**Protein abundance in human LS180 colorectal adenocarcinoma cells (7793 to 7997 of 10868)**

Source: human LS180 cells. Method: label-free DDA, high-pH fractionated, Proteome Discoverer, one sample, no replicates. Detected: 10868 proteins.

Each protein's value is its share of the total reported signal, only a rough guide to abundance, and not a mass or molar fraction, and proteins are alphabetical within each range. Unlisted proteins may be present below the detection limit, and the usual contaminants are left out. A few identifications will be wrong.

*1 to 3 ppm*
Gene	Accession	Description
ABHD2	P08910	Monoacylglycerol lipase ABHD2
ABTB1	Q969K4	Ankyrin repeat and BTB/POZ domain-containing protein 1
ACP3	P15309	Prostatic acid phosphatase
ADGRL2	O95490	Adhesion G protein-coupled receptor L2
AFF1	P51825	AF4/FMR2 family member 1
AMN1	Q8IY45	Protein AMN1 homolog
AMPH	P49418	Amphiphysin
ANKRD39	Q53RE8	Ankyrin repeat domain-containing protein 39
ANKRD49	Q8WVL7	Ankyrin repeat domain-containing protein 49
APBB1	O00213	Amyloid beta precursor protein binding family B member 1
APH1A	Q96BI3	Gamma-secretase subunit APH-1A
ARL5B	Q96KC2	ADP-ribosylation factor-like protein 5B
ASCL2	Q99929	Achaete-scute homolog 2
ASGR1	P07306	Asialoglycoprotein receptor 1
ATF6B	Q99941	Cyclic AMP-dependent transcription factor ATF-6 beta
ATXN7L3	Q14CW9	Ataxin-7-like protein 3
B4GALT3	O60512	Beta-1,4-galactosyltransferase 3
B4GALT7	Q9UBV7	Beta-1,4-galactosyltransferase 7
BMPR1A	P36894	Bone morphogenetic protein receptor type-1A
BRF2	Q9HAW0	Transcription factor IIIB 50 kDa subunit
BTD	P43251	Biotinidase
C16orf87	Q6PH81	UPF0547 protein C16orf87
C2orf88	Q9BSF0	Small membrane A-kinase anchor protein
C6orf120	Q7Z4R8	UPF0669 protein C6orf120
C9orf72	Q96LT7	Guanine nucleotide exchange factor C9orf72
CAMK4	Q16566	Calcium/calmodulin-dependent protein kinase type IV
CAPN9	O14815	Calpain-9
CCDC120	Q96HB5	Coiled-coil domain-containing protein 120
CCDC138	Q96M89	Coiled-coil domain-containing protein 138
CCDC61	Q9Y6R9	Centrosomal protein CCDC61
CCN1	O00622	CCN family member 1
CCNYL1	Q8N7R7	Cyclin-Y-like protein 1
CDR2	Q01850	Cerebellar degeneration-related protein 2
CFAP410	O43822	Cilia- and flagella-associated protein 410
CFAP418	Q96NL8	Cilia- and flagella-associated protein 418
CILK1	Q9UPZ9	Serine/threonine-protein kinase ICK
CIR1	Q86X95	Corepressor interacting with RBPJ 1
CMC4	P56277	Cx9C motif-containing protein 4
COP1	Q8NHY2	E3 ubiquitin-protein ligase COP1
CSNK1G2	P78368	Casein kinase I isoform gamma-2
CTSS	P25774	Cathepsin S
CUTC	Q9NTM9	Copper homeostasis protein cutC homolog
DALRD3	Q5D0E6	DALR anticodon-binding domain-containing protein 3
DCBLD2	Q96PD2	Discoidin, CUB and LCCL domain-containing protein 2
DEGS1	O15121	Sphingolipid delta(4)-desaturase DES1
DESI2	Q9BSY9	Deubiquitinase DESI2
DNAJC6	O75061	Auxilin
DNAL1	Q4LDG9	Dynein axonemal light chain 1
DPYSL4	O14531	Dihydropyrimidinase-related protein 4
DZIP3	Q86Y13	E3 ubiquitin-protein ligase DZIP3
EAF1	Q96JC9	ELL-associated factor 1
ELL2	O00472	RNA polymerase II elongation factor ELL2
ESCO1	Q5FWF5	N-acetyltransferase ESCO1
ESRRA	P11474	Steroid hormone receptor ERR1
FAM171A1	Q5VUB5	Protein FAM171A1
FAM221A	A4D161	Protein FAM221A
FAM50B	Q9Y247	Protein FAM50B
FANCE	Q9HB96	Fanconi anemia group E protein
FBXO45	P0C2W1	F-box/SPRY domain-containing protein 1
FHIP1A	Q05DH4	FHF complex subunit HOOK-interacting protein 1A
FKTN	O75072	Ribitol-5-phosphate transferase FKTN
FOXC1	Q12948	Forkhead box protein C1
FOXM1	Q08050	Forkhead box protein M1
FRMD3	A2A2Y4	FERM domain-containing protein 3
FRMD6	Q96NE9	FERM domain-containing protein 6
FRS2	Q8WU20	Fibroblast growth factor receptor substrate 2
FUT6	P51993	4-galactosyl-N-acetylglucosaminide 3-alpha-L-fucosyltransferase FUT6
GAB1	Q13480	GRB2-associated-binding protein 1
GBA3	Q9H227	Cytosolic beta-glucosidase
GFPT2	O94808	Glutamine--fructose-6-phosphate aminotransferase [isomerizing] 2
GPC6	Q9Y625	Glypican-6
GPN2	Q9H9Y4	GPN-loop GTPase 2
GPR108	Q9NPR9	Protein GPR108
GTF2H5	Q6ZYL4	General transcription factor IIH subunit 5
GTF3C6	Q969F1	General transcription factor 3C polypeptide 6
HDGFL3	Q9Y3E1	Hepatoma-derived growth factor-related protein 3
HERPUD1	Q15011	Homocysteine-responsive endoplasmic reticulum-resident ubiquitin-like domain member 1 protein
HIVEP1	P15822	Zinc finger protein 40
HMGXB3	Q12766	HMG domain-containing protein 3
HYKK	A2RU49	Hydroxylysine kinase
ICAM2	P13598	Intercellular adhesion molecule 2
IFIH1	Q9BYX4	Interferon-induced helicase C domain-containing protein 1
IFT20	Q8IY31	Intraflagellar transport protein 20 homolog
IFT52	Q9Y366	Intraflagellar transport protein 52 homolog
IGFBP7	Q16270	Insulin-like growth factor-binding protein 7
INA	Q16352	Alpha-internexin
IQCE	Q6IPM2	IQ domain-containing protein E
ITPKA	P23677	Inositol-trisphosphate 3-kinase A
KANK4	Q5T7N3	KN motif and ankyrin repeat domain-containing protein 4
KAT6B	Q8WYB5	Histone acetyltransferase KAT6B
KDM6A	O15550	Lysine-specific demethylase 6A
KDM6B	O15054	Lysine-specific demethylase 6B
KLHL25	Q9H0H3	Kelch-like protein 25
KLHL9	Q9P2J3	Kelch-like protein 9
LATS2	Q9NRM7	Serine/threonine-protein kinase LATS2
LGR4	Q9BXB1	Leucine-rich repeat-containing G-protein coupled receptor 4
LIN7A	O14910	Protein lin-7 homolog A
LNX2	Q8N448	Ligand of Numb protein X 2
LRP5	O75197	Low-density lipoprotein receptor-related protein 5
LUM	P51884	Lumican
LZTS1	Q9Y250	Leucine zipper putative tumor suppressor 1
MAD2L2	Q9UI95	Mitotic spindle assembly checkpoint protein MAD2B
MAP1LC3B	Q9GZQ8	Microtubule-associated protein 1 light chain 3 beta
MAPDA	Q6DHV7	N6-Methyl-AMP deaminase
MBTD1	Q05BQ5	MBT domain-containing protein 1
MCOLN1	Q9GZU1	Mucolipin-1
MEA1	Q16626	Male-enhanced antigen 1
MEF2A	Q02078	Myocyte-specific enhancer factor 2A
MEGF8	Q7Z7M0	Multiple epidermal growth factor-like domains protein 8
MEGF9	Q9H1U4	Multiple epidermal growth factor-like domains protein 9
MFSD9	Q8NBP5	Major facilitator superfamily domain-containing protein 9
MGAM	O43451	Maltase-glucoamylase
MMADHC	Q9H3L0	Cobalamin trafficking protein CblD
MTBP	Q96DY7	Mdm2-binding protein
MTF1	Q14872	Metal regulatory transcription factor 1
MTMR4	Q9NYA4	Phosphatidylinositol-3,5-bisphosphate 3-phosphatase MTMR4
MUTYH	Q9UIF7	Adenine DNA glycosylase
MYLK	Q15746	Myosin light chain kinase, smooth muscle
NBL1	P41271	Neuroblastoma suppressor of tumorigenicity 1
NDFIP1	Q9BT67	NEDD4 family-interacting protein 1
NFIL3	Q16649	Nuclear factor interleukin-3-regulated protein
NOCT	Q9UK39	Nocturnin
NOS3	P29474	Nitric oxide synthase 3
NPHP4	O75161	Nephrocystin-4
NR2F1	P10589	COUP transcription factor 1
NSUN3	Q9H649	tRNA (cytosine(34)-C(5))-methyltransferase, mitochondrial
NUS1	Q96E22	Dehydrodolichyl diphosphate synthase complex subunit NUS1
OTUD3	Q5T2D3	OTU domain-containing protein 3
PALMD	Q9NP74	Palmdelphin
PANK2	Q9BZ23	Pantothenate kinase 2, mitochondrial
PANK3	Q9H999	Pantothenate kinase 3
PCMTD1	Q96MG8	Protein-L-isoaspartate O-methyltransferase domain-containing protein 1
PEX26	Q7Z412	Peroxisome assembly protein 26
PLAAT3	P53816	Phospholipase A and acyltransferase 3
PLEKHB2	Q96CS7	Pleckstrin homology domain-containing family B member 2
PLXNC1	O60486	Plexin-C1
POLK	Q9UBT6	DNA polymerase kappa
POMT1	Q9Y6A1	Protein O-mannosyl-transferase 1
PPM1K	Q8N3J5	Protein phosphatase Mn(2+)-dependent 1K
PPRC1	Q5VV67	Peroxisome proliferator-activated receptor gamma coactivator-related protein 1
PRKAR1B	P31321	cAMP-dependent protein kinase type I-beta regulatory subunit
PRKD3	O94806	Serine/threonine-protein kinase D3
PRODH	O43272	Proline dehydrogenase 1, mitochondrial
RBBP8	Q99708	DNA endonuclease RBBP8
REST	Q13127	RE1-silencing transcription factor
RFX2	P48378	DNA-binding protein RFX2
RFX5	P48382	DNA-binding protein RFX5
RNF128	Q8TEB7	E3 ubiquitin-protein ligase RNF128
RNFT1	Q5M7Z0	E3 ubiquitin-protein ligase RNFT1
ROR2	Q01974	Tyrosine-protein kinase transmembrane receptor ROR2
RUNDC1	Q96C34	RUN domain-containing protein 1
RUNX3	Q13761	Runt-related transcription factor 3
SAP30L	Q9HAJ7	Histone deacetylase complex subunit SAP30L
SDCCAG8	Q86SQ7	Serologically defined colon cancer antigen 8
SERPINE1	P05121	Plasminogen activator inhibitor 1
SH3BP5L	Q7L8J4	SH3 domain-binding protein 5-like
SLC19A2	O60779	Thiamine transporter 1
SLC23A2	Q9UGH3	Solute carrier family 23 member 2
SLC25A21	Q9BQT8	Mitochondrial 2-oxodicarboxylate carrier
SLC25A51	Q9H1U9	Mitochondrial nicotinamide adenine dinucleotide transporter SLC25A51
SLC35E1	Q96K37	Solute carrier family 35 member E1
SLC38A9	Q8NBW4	Neutral amino acid transporter 9
SMARCD3	Q6STE5	SWI/SNF-related matrix-associated actin-dependent regulator of chromatin subfamily D member 3
SMURF1	Q9HCE7	E3 ubiquitin-protein ligase SMURF1
SOS2	Q07890	Son of sevenless homolog 2
SPINDOC	Q9BUA3	Spindlin interactor and repressor of chromatin-binding protein
SPRY4	Q9C004	Protein sprouty homolog 4
SUPT3H	O75486	Transcription initiation protein SPT3 homolog
TANGO2	Q6ICL3	Transport and Golgi organization protein 2 homolog
TBC1D7	Q9P0N9	TBC1 domain family member 7
TC2N	Q8N9U0	Tandem C2 domains nuclear protein
TCEAL3	Q969E4	Transcription elongation factor A protein-like 3
TCEANC2	Q96MN5	Transcription elongation factor A N-terminal and central domain-containing protein 2
TEDC2	Q7L2K0	Tubulin epsilon and delta complex protein 2
TIGD1	Q96MW7	Tigger transposable element-derived protein 1
TIMP3	P35625	Metalloproteinase inhibitor 3
TMC5	Q6UXY8	Transmembrane channel-like protein 5
TMC6	Q7Z403	Transmembrane channel-like protein 6
TMCC1	O94876	Transmembrane and coiled-coil domains protein 1
TMEM120B	A0PK00	Transmembrane protein 120B
TRIM71	Q2Q1W2	E3 ubiquitin-protein ligase TRIM71
TRMO	Q9BU70	tRNA (adenine(37)-N6)-methyltransferase
TSPAN3	O60637	Tetraspanin-3
TSR2	Q969E8	Pre-rRNA-processing protein TSR2 homolog
TUSC1	Q2TAM9	Tumor suppressor candidate gene 1 protein
TXNDC15	Q96J42	Thioredoxin domain-containing protein 15
TXNDC16	Q9P2K2	Thioredoxin domain-containing protein 16
UBE2E2	Q96LR5	Ubiquitin-conjugating enzyme E2 E2
UGCG	Q16739	Ceramide glucosyltransferase
WDR35	Q9P2L0	WD repeat-containing protein 35
ZBTB24	O43167	Zinc finger and BTB domain-containing protein 24
ZCCHC14	Q8WYQ9	Zinc finger CCHC domain-containing protein 14
ZDHHC18	Q9NUE0	Palmitoyltransferase ZDHHC18
ZFP37	Q9Y6Q3	Zinc finger protein 37 homolog
ZNF142	P52746	Zinc finger protein 142
ZNF250	P15622	Zinc finger protein 250
ZNF28	P17035	Zinc finger protein 28
ZNF320	A2RRD8	Zinc finger protein 320
ZNF35	P13682	Zinc finger protein 35
ZNF445	P59923	Zinc finger protein 445
ZNF654	Q8IZM8	Zinc finger protein 654
ZNF664	Q8N3J9	Zinc finger protein 664
ZNF696	Q9H7X3	Zinc finger protein 696
ZNF700	Q9H0M5	Zinc finger protein 700
ZSCAN25	Q6NSZ9	Zinc finger and SCAN domain-containing protein 25